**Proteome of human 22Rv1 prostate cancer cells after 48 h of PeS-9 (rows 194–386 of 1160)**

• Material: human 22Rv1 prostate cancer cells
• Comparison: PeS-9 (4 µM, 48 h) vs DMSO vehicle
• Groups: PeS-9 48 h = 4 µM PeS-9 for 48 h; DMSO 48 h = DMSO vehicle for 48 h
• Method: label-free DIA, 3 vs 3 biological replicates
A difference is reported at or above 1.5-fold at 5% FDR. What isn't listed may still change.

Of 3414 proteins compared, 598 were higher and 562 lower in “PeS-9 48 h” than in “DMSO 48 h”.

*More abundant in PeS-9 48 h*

| gene name | protein id | factor | consistent replicates | q |
| --- | --- | --- | --- | --- |
| RARS1 | P54136 | 2.1-fold | 3/3 | 0.0002 |
| SLC25A5/SLC25A4/SLC25A6 | P05141 | 2.1-fold | 3/3 | 0.0004 |
| GNAI3 | P08754 | 2.1-fold | 3/3 | 0.002 |
| RPS24 | P62847 | 2.1-fold | 3/3 | 0.001 |
| KRT18 | P05783 | 2.1-fold | 3/3 | 5e-05 |
| PSMD13 | Q9UNM6 | 2.1-fold | 3/3 | 5e-05 |
| CLIC1 | O00299 | 2.1-fold | 3/3 | 3e-05 |
| PPP4C | P60510 | 2.1-fold | 3/3 | 0.01 |
| RCN1 | Q15293 | 2.1-fold | 3/3 | 0.0009 |
| TNPO1 | Q92973 | 2.1-fold | 3/3 | 5e-05 |
| MYL12B/MYL12A | O14950 | 2.1-fold | 3/3 | 5e-05 |
| PRDX2 | P32119 | 2.1-fold | 3/3 | 3e-05 |
| YWHAE | P62258 | 2.1-fold | 3/3 | 0.0003 |
| RAC3/RAC1 | P60763 | 2.1-fold | 3/3 | 0.0005 |
| NELFCD | Q8IXH7 | 2.1-fold | 3/3 | 0.003 |
| PGK1 | P00558 | 2.1-fold | 3/3 | 5e-05 |
| GDI1/GDI2 | P31150 | 2.1-fold | 3/3 | 0.0002 |
| PSMB7 | Q99436 | 2.1-fold | 3/3 | 0.0002 |
| PSMD6 | Q15008 | 2.1-fold | 3/3 | 5e-05 |
| CHMP2B | Q9UQN3 | 2.1-fold | 3/3 | 0.001 |
| RPL7 | P18124 | 2.1-fold | 3/3 | 5e-05 |
| SFN | P31947 | 2.1-fold | 3/3 | 9e-05 |
| CD59 | P13987 | 2.1-fold | 3/3 | 0.0004 |
| ANXA5 | P08758 | 2.1-fold | 3/3 | 9e-05 |
| GARS1 | P41250 | 2.1-fold | 3/3 | 0.0001 |
| ARPC1B | O15143 | 2-fold | 3/3 | 0.0004 |
| ACTN4 | O43707 | 2-fold | 3/3 | 7e-05 |
| EEF1G | P26641 | 2-fold | 3/3 | 7e-05 |
| MYH9 | P35579 | 2-fold | 3/3 | 3e-05 |
| RPS18 | P62269 | 2-fold | 3/3 | 8e-05 |
| RPS3 | P23396 | 2-fold | 3/3 | 0.0001 |
| RPL10A | P62906 | 2-fold | 3/3 | 9e-05 |
| S100A6 | P06703 | 2-fold | 3/3 | 3e-05 |
| BCAT2 | O15382 | 2-fold | 3/3 | 0.005 |
| LYPLA1 | O75608 | 2-fold | 3/3 | 0.0004 |
| GOLT1B | Q9Y3E0 | 2-fold | 3/3 | 0.007 |
| ABCD3 | P28288 | 2-fold | 3/3 | 0.007 |
| RAB8A | P61006 | 2-fold | 3/3 | 0.0002 |
| PRDX1 | Q06830 | 2-fold | 3/3 | 3e-05 |
| RPL15 | P61313 | 2-fold | 3/3 | 0.0001 |
| HSP90AA1 | P07900 | 2-fold | 3/3 | 7e-05 |
| EIF2B4 | Q9UI10 | 2-fold | 3/3 | 0.002 |
| UCHL3 | P15374 | 2-fold | 3/3 | 0.0007 |
| COPZ1 | P61923 | 2-fold | 3/3 | 0.0001 |
| HEXA | P06865 | 2-fold | 3/3 | 0.0005 |
| IST1 | P53990 | 2-fold | 3/3 | 0.002 |
| MYL6 | P60660 | 2-fold | 3/3 | 6e-05 |
| RHOC/RHOA | P08134 | 2-fold | 3/3 | 0.0003 |
| CCT8 | P50990 | 2-fold | 3/3 | 4e-05 |
| XPO7 | Q9UIA9 | 2-fold | 3/3 | 0.001 |
| RPS4X | P62701 | 2-fold | 3/3 | 7e-05 |
| LGALS1 | P09382 | 2-fold | 3/3 | 0.0002 |
| RPS8 | P62241 | 2-fold | 3/3 | 6e-05 |
| CMPK1 | P30085 | 2-fold | 3/3 | 0.0001 |
| RPLP0 | P05388 | 2-fold | 3/3 | 0.0001 |
| RPS4Y1/RPS4X | P22090 | 2-fold | 3/3 | 0.0001 |
| COPB2 | P35606 | 2-fold | 3/3 | 8e-05 |
| PAFAH1B1 | P43034 | 2-fold | 3/3 | 0.0004 |
| UBL4A | P11441 | 2-fold | 3/3 | 0.001 |
| GNPNAT1 | Q96EK6 | 2-fold | 3/3 | 0.0003 |
| EIF3F | O00303 | 2-fold | 3/3 | 7e-05 |
| RPS15A | P62244 | 2-fold | 3/3 | 0.0001 |
| ELOC | Q15369 | 2-fold | 3/3 | 0.0003 |
| GET3 | O43681 | 2-fold | 3/3 | 0.0001 |
| NUDT16 | Q96DE0 | 2-fold | 3/3 | 0.007 |
| PPA1 | Q15181 | 2-fold | 3/3 | 9e-05 |
| TUBB4A/TUBB/TUBB4B/… | P04350 | 2-fold | 3/3 | 0.0003 |
| G6PD | P11413 | 2-fold | 3/3 | 0.0004 |
| SEPTIN8/SEPTIN11 | Q92599 | 2-fold | 3/3 | 0.001 |
| RPLP2 | P05387 | 2-fold | 3/3 | 0.001 |
| ACLY | P53396 | 2-fold | 3/3 | 5e-05 |
| ASMTL | O95671 | 2-fold | 3/3 | 9e-05 |
| EIF2B1 | Q14232 | 1.9-fold | 3/3 | 0.003 |
| LDHB | P07195 | 1.9-fold | 3/3 | 7e-05 |
| CASP6 | P55212 | 1.9-fold | 3/3 | 0.0002 |
| NDUFA9 | Q16795 | 1.9-fold | 3/3 | 0.003 |
| PSMD1 | Q99460 | 1.9-fold | 3/3 | 0.0001 |

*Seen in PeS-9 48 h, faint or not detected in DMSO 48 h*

| gene | accession | replicates detected |
| --- | --- | --- |
| MAP1B | P46821 | 3/3 |
| KPNA3 | O00505 | 3/3 |
| CFAP36 | Q96G28 | 3/3 |
| SBDS | Q9Y3A5 | 3/3 |
| DNPEP | Q9ULA0 | 3/3 |
| EPS15L1 | Q9UBC2 | 3/3 |
| ALAS1 | P13196 | 3/3 |
| USP15 | Q9Y4E8 | 3/3 |
| AKR1C1 | Q04828 | 3/3 |
| GMPR2 | Q9P2T1 | 3/3 |
| TBC1D24 | Q9ULP9 | 3/3 |
| EIF1AD | Q8N9N8 | 3/3 |
| TMEM30A | Q9NV96 | 3/3 |
| CDKN1B | P46527 | 3/3 |
| PARP2 | Q9UGN5 | 3/3 |
| ZFP36 | P26651 | 3/3 |
| GMEB1 | Q9Y692 | 3/3 |
| CHPF2 | Q9P2E5 | 3/3 |
| SNX4 | O95219 | 3/3 |
| CHMP5 | Q9NZZ3 | 3/3 |
| ARHGEF7 | Q14155 | 3/3 |
| RNMT | O43148 | 3/3 |
| TBCE | Q15813 | 3/3 |
| TXNDC9 | O14530 | 3/3 |
| SYAP1 | Q96A49 | 3/3 |
| IFRD1 | O00458 | 3/3 |
| ABRACL | Q9P1F3 | 3/3 |
| HIGD2A | Q9BW72 | 3/3 |
| NXF2 | Q9GZY0 | 3/3 |
| EPS15 | P42566 | 3/3 |
| TSEN54 | Q7Z6J9 | 3/3 |
| PRMT1 | Q99873 | 3/3 |
| EML2 | O95834 | 3/3 |
| TAB2 | Q9NYJ8 | 3/3 |
| GPD1L | Q8N335 | 3/3 |
| APIP | Q96GX9 | 3/3 |
| GSTT1 | P30711 | 3/3 |
| TRNAU1AP | Q9NX07 | 3/3 |
| HSD17B12 | Q53GQ0 | 3/3 |

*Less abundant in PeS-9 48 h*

| gene | accession | factor | consistent replicates | q |
| --- | --- | --- | --- | --- |
| TOR1B | O14657 | 2.7-fold | 3/3 | 0.01 |
| ZDHHC20 | Q5W0Z9 | 2.7-fold | 2/2 | 0.003 |
| EIF4ENIF1 | Q9NRA8 | 2.6-fold | 3/3 | 0.0005 |
| NCAPD3 | P42695 | 2.6-fold | 3/3 | 4e-05 |
| POLDIP3 | Q9BY77 | 2.6-fold | 3/3 | 2e-05 |
| NPDC1 | Q9NQX5 | 2.6-fold | 3/3 | 0.0002 |
| HPDL | Q96IR7 | 2.6-fold | 2/2 | 0.0004 |
| RBM3 | P98179 | 2.6-fold | 3/3 | 3e-05 |
| RIF1 | Q5UIP0 | 2.6-fold | 3/3 | 0.0001 |
| WIZ | O95785 | 2.6-fold | 3/3 | 3e-05 |
| D2HGDH | Q8N465 | 2.6-fold | 2/2 | 0.0009 |
| MRPS28 | Q9Y2Q9 | 2.6-fold | 3/3 | 2e-05 |
| THOC1 | Q96FV9 | 2.5-fold | 3/3 | 5e-05 |
| TIMM8B | Q9Y5J9 | 2.5-fold | 3/3 | 3e-05 |
| MRPL45 | Q9BRJ2 | 2.5-fold | 3/3 | 2e-05 |
| GADD45GIP1 | Q8TAE8 | 2.5-fold | 3/3 | 2e-05 |
| MRPS22 | P82650 | 2.5-fold | 3/3 | 2e-05 |
| CKAP2 | Q8WWK9 | 2.5-fold | 3/3 | 0.002 |
| NDUFB1 | O75438 | 2.5-fold | 3/3 | 3e-05 |
| PPIL2 | Q13356 | 2.5-fold | 3/3 | 0.0001 |
| ADI1 | Q9BV57 | 2.5-fold | 3/3 | 0.0006 |
| VWA8 | A3KMH1 | 2.5-fold | 3/3 | 0.0005 |
| TFAP4 | Q01664 | 2.5-fold | 3/3 | 0.0002 |
| CASZ1 | Q86V15 | 2.4-fold | 3/3 | 0.001 |
| KIF22 | Q14807 | 2.4-fold | 3/3 | 0.0001 |
| TWNK | Q96RR1 | 2.4-fold | 2/2 | 0.003 |
| ARID4B | Q4LE39 | 2.4-fold | 3/3 | 0.0008 |
| KMT2A | Q03164 | 2.4-fold | 3/3 | 0.0004 |
| MRPS2 | Q9Y399 | 2.4-fold | 3/3 | 0.001 |
| POLE | Q07864 | 2.4-fold | 2/2 | 0.0005 |
| BCORL1 | Q5H9F3 | 2.4-fold | 3/3 | 0.0004 |
| NCAPH | Q15003 | 2.4-fold | 3/3 | 9e-05 |
| NUDT8 | Q8WV74 | 2.4-fold | 3/3 | 8e-05 |
| DDX28 | Q9NUL7 | 2.4-fold | 3/3 | 0.0001 |
| MPZL1 | O95297 | 2.3-fold | 3/3 | 6e-05 |
| PLEKHA5 | Q9HAU0 | 2.3-fold | 2/2 | 0.002 |
| CDC40 | O60508 | 2.3-fold | 3/3 | 0.0002 |
| ZNF512 | Q96ME7 | 2.3-fold | 3/3 | 0.0003 |
| MKI67 | P46013 | 2.3-fold | 3/3 | 4e-05 |
| BCAM | P50895 | 2.3-fold | 3/3 | 8e-05 |
| TMEM126B | Q8IUX1 | 2.3-fold | 2/2 | 0.002 |
| GRK2 | P25098 | 2.3-fold | 3/3 | 0.01 |
| PTPRF | P10586 | 2.3-fold | 2/2 | 0.0003 |
| BOLA1 | Q9Y3E2 | 2.3-fold | 3/3 | 0.0002 |
| DERPC | P0CG12 | 2.3-fold | 3/3 | 0.0003 |
| CDKAL1 | Q5VV42 | 2.3-fold | 2/2 | 0.01 |
| ZNF121 | P58317 | 2.3-fold | 2/2 | 0.01 |
| C5orf24 | Q7Z6I8 | 2.3-fold | 3/3 | 0.0001 |
| SNRNP27 | Q8WVK2 | 2.3-fold | 3/3 | 0.002 |
| KDM3B | Q7LBC6 | 2.3-fold | 3/3 | 0.0008 |
| CRTC2 | Q53ET0 | 2.3-fold | 2/2 | 0.002 |
| SOD3 | P08294 | 2.3-fold | 3/3 | 0.0004 |
| MRPL55 | Q7Z7F7 | 2.3-fold | 3/3 | 5e-05 |
| CMC2 | Q9NRP2 | 2.3-fold | 3/3 | 3e-05 |
| AGRN | O00468 | 2.3-fold | 3/3 | 0.0009 |
| SLC27A3 | Q5K4L6 | 2.2-fold | 3/3 | 3e-05 |
| DSG2 | Q14126 | 2.2-fold | 3/3 | 3e-05 |
| MRPS21 | P82921 | 2.2-fold | 3/3 | 8e-05 |
| CDCA5 | Q96FF9 | 2.2-fold | 3/3 | 0.005 |
| MIPEP | Q99797 | 2.2-fold | 3/3 | 0.0002 |
| TXLNG | Q9NUQ3 | 2.2-fold | 2/2 | 0.007 |
| MLPH | Q9BV36 | 2.2-fold | 3/3 | 0.0001 |
| PPHLN1 | Q8NEY8 | 2.2-fold | 3/3 | 0.0002 |
| MRPL40 | Q9NQ50 | 2.2-fold | 3/3 | 0.0003 |
| POLD2 | P49005 | 2.2-fold | 3/3 | 0.0003 |
| SOAT1 | P35610 | 2.2-fold | 3/3 | 0.005 |
| MRPL33 | O75394 | 2.2-fold | 3/3 | 0.0004 |
| WDR70 | Q9NW82 | 2.2-fold | 3/3 | 0.0002 |
| MORF4L2 | Q15014 | 2.2-fold | 3/3 | 5e-05 |
| TSFM | P43897 | 2.2-fold | 3/3 | 2e-05 |
| SPINK1 | P00995 | 2.2-fold | 3/3 | 0.0002 |
| FLVCR1 | Q9Y5Y0 | 2.2-fold | 3/3 | 0.001 |
| MRPL52 | Q86TS9 | 2.2-fold | 3/3 | 0.0002 |
| PKN2 | Q16513 | 2.2-fold | 3/3 | 0.001 |
| SIGIRR | Q6IA17 | 2.2-fold | 2/2 | 0.006 |
| CEP170B | Q9Y4F5 | 2.2-fold | 3/3 | 0.002 |
| LIMD1 | Q9UGP4 | 2.2-fold | 3/3 | 0.002 |